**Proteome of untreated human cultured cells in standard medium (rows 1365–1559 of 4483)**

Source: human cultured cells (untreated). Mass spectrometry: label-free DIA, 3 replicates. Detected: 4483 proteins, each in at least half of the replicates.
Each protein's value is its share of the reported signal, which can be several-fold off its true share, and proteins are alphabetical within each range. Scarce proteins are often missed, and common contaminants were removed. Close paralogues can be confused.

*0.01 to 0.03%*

| gene | accession |
| --- | --- |
| A0A1W2PNV4 | A0A1W2PNV4 |
| AASS | Q9UDR5 |
| ADI1 | Q9BV57 |
| AIP | O00170 |
| AK6 | Q9Y3D8 |
| ALDH3A2 | P51648 |
| AP2A2 | O94973 |
| AP3D1 | O14617 |
| ATP6AP1 | Q15904 |
| BAX | Q07812 |
| CAB39 | Q9Y376 |
| CAPNS1 | P04632 |
| CBX4 | O00257 |
| CCAR2 | Q8N163 |
| CCDC6 | Q16204 |
| CCZ1B/CCZ1 | P86790 |
| CD47 | Q08722 |
| CDC123 | O75794 |
| CDK12 | Q9NYV4 |
| CHMP1A | Q9HD42 |
| CIAO2B | Q9Y3D0 |
| CLPP | Q16740 |
| CLPX | O76031 |
| COA7 | Q96BR5 |
| COMT | P21964 |
| COPE | O14579 |
| COPG2 | Q9UBF2 |
| COPS5 | Q92905 |
| CRYZ | Q08257 |
| CSK | P41240 |
| CTNND1 | O60716 |
| CUL2 | Q13617 |
| CYFIP1 | Q7L576 |
| DCAF7 | P61962 |
| DCTN1 | A0A804CDA6 |
| DDAH1 | O94760 |
| DDI2 | Q5TDH0 |
| DENR | O43583 |
| DHFR | P00374 |
| DHRS7 | Q9Y394 |
| DHX29 | Q7Z478 |
| DHX30 | Q7L2E3 |
| DNAJC2 | Q99543 |
| DR1 | Q01658 |
| DYNC1I2 | Q13409 |
| EDC4 | Q6P2E9 |
| EMC4 | Q5J8M3 |
| EPB41 | P11171 |
| EPS15L1 | Q9UBC2 |
| EXOSC3 | Q9NQT5 |
| EXOSC4 | Q9NPD3 |
| EXOSC6 | Q5RKV6 |
| FAF1 | Q9UNN5 |
| FDFT1 | P37268 |
| FDX1 | P10109 |
| FIS1 | Q9Y3D6 |
| FKBP2 | P26885 |
| FKBP8 | Q14318 |
| FLII | Q13045 |
| FUBP3 | Q96I24 |
| FUS | P35637 |
| GAPVD1 | Q14C86 |
| GGCT | O75223 |
| GGH | Q92820 |
| GMPPB | Q9Y5P6 |
| GNB1 | P62873 |
| GPD1L | Q8N335 |
| GPN1 | Q9HCN4 |
| hCG_1984214 | I3L0E3 |
| HEBP2 | Q9Y5Z4 |
| HEXA | P06865 |
| HGS | O14964 |
| HIBCH | Q6NVY1 |
| HLA-A | P04439 |
| HSDL1 | Q3SXM5 |
| IDH2 | P48735 |
| IDH3G | P51553 |
| ILKAP | Q9H0C8 |
| IRGQ | Q8WZA9 |
| ISOC2 | Q96AB3 |
| IST1 | P53990 |
| ITPA | Q9BY32 |
| KIF2A | A0A6Q8PFA6 |
| KLC1 | Q07866 |
| KNL1 | Q8NG31 |
| LARS2 | Q15031 |
| LSM12 | Q3MHD2 |
| LSM4 | Q9Y4Z0 |
| LSM7 | Q9UK45 |
| MACF1 | Q9UPN3 |
| MAP1LC3B2/MAP1LC3B | A6NCE7 |
| MCMBP | Q9BTE3 |
| MDN1 | Q9NU22 |
| MIX23 | Q4VC31 |
| MRPL20 | Q9BYC9 |
| MRPL21 | Q7Z2W9 |
| MRPL22 | Q9NWU5 |
| MRPL23 | Q16540 |
| MRPL39 | Q9NYK5 |
| MRPL44 | Q9H9J2 |
| MRPL47 | Q9HD33 |
| MRPS18B | Q9Y676 |
| MRPS6 | P82932 |
| MRPS7 | Q9Y2R9 |
| MRPS9 | P82933 |
| MTA3 | Q9BTC8 |
| MYCBP | Q99417 |
| NCAPG | Q9BPX3 |
| NDUFAF2 | Q8N183 |
| NKRF | O15226 |
| NT5DC1 | Q5TFE4 |
| NT5DC2 | Q9H857 |
| NTPCR | Q9BSD7 |
| NUDCD1 | Q96RS6 |
| NUDT11 | Q96G61 |
| NUP155 | O75694 |
| NUP205 | Q92621 |
| NUP214 | P35658 |
| OGA | O60502 |
| OGT | O15294 |
| PAFAH1B1 | P43034 |
| PAIP1 | Q9H074 |
| PAK2 | Q13177 |
| PCYOX1 | Q9UHG3 |
| PDCD6 | O75340 |
| PEF1 | Q9UBV8 |
| PFDN5 | Q99471 |
| PFDN6 | O15212 |
| PFKL | P17858 |
| PFKM | P08237 |
| PGM3 | O95394 |
| PIN1 | Q13526 |
| POLD1 | P28340 |
| PPA2 | Q9H2U2 |
| PPIL1 | Q9Y3C6 |
| PPP1R7 | Q15435 |
| PRKAR1A | P10644 |
| PRMT3 | O60678 |
| PRPF6 | O94906 |
| PSME2 | Q9UL46 |
| PSMG1 | O95456 |
| PTMS | P20962 |
| PTPN11 | Q06124 |
| PYGL | P06737 |
| QDPR | P09417 |
| RAB18 | Q9NP72 |
| RDH13 | Q8NBN7 |
| RFC2 | P35250 |
| RFC4 | P35249 |
| RFC5 | P40937 |
| RFT1 | Q96AA3 |
| RRBP1 | Q9P2E9 |
| RRM2 | P31350 |
| SAAL1 | Q96ER3 |
| SAMM50 | Q9Y512 |
| SAP18 | O00422 |
| SART3 | Q15020 |
| SCD | O00767 |
| SCO1 | O75880 |
| SEC13 | P55735 |
| SEC23A | Q15436 |
| SH3GLB1 | Q9Y371 |
| SKIC8 | Q9GZS3 |
| SNAP29 | O95721 |
| SNX12 | Q9UMY4 |
| SRSF9 | Q13242 |
| STAU1 | O95793 |
| STT3B | Q8TCJ2 |
| STX12 | Q86Y82 |
| SYAP1 | Q96A49 |
| SYNGR2 | O43760 |
| SYPL1 | Q16563 |
| TBRG4 | Q969Z0 |
| THOP1 | P52888 |
| TIPRL | O75663 |
| TMEM43 | Q9BTV4 |
| TOPBP1 | Q92547 |
| TSPAN6 | O43657 |
| TTC4 | O95801 |
| UBE2S | Q16763 |
| UBL4A | P11441 |
| UBL5 | Q9BZL1 |
| UCHL3 | P15374 |
| UFC1 | Q9Y3C8 |
| UNC45A | Q9H3U1 |
| VASP | P50552 |
| VPS4B | O75351 |
| VRK1 | A0A7P0T824 |
| WDR18 | Q9BV38 |
| XPO5 | Q9HAV4 |
| XPO7 | Q9UIA9 |
| XRN2 | Q9H0D6 |
| YRDC | Q86U90 |
| ZC3H15 | Q8WU90 |
| ZC3HAV1 | Q7Z2W4 |